# Slc25a31 ADP/ATP translocase in Rattus norvegicus

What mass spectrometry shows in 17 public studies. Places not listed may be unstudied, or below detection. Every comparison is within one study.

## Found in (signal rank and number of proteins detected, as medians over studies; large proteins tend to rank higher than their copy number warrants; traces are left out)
* spermatocytes	no. 26 of 4300 (1 study)
* spermatids	no. 47 of 4200 (1 study)
* testis	no. 280 of 4400 (2 studies, 110 to 440)
* heart	no. 490 of 4400 (5 studies, 400 to 1000)
* Sertoli cells	no. 590 of 4400 (1 study)
* left ventricle	no. 680 of 5400 (1 study)
* right ventricle	no. 800 of 5300 (1 study)
* right atrium	no. 860 of 5700 (1 study)
* left atrium	no. 1100 of 5600 (1 study)
* hippocampus	no. 2000 of 8000 (3 studies, 1100 to 2800)
* brain	no. 1800 of 6100 (2 studies, 1400 to 2100)
* heart left ventricle	no. 1800 of 3600 (2 studies, 1500 to 2100)

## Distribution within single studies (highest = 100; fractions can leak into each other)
* testis 100

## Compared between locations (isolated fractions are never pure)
* nucleus vs total lysate [Rattus norvegicus INS-1E cells]: 5.4× higher (n=3)
* testis vs kidney [Rattus norvegicus]: quantified only in testis (n=4)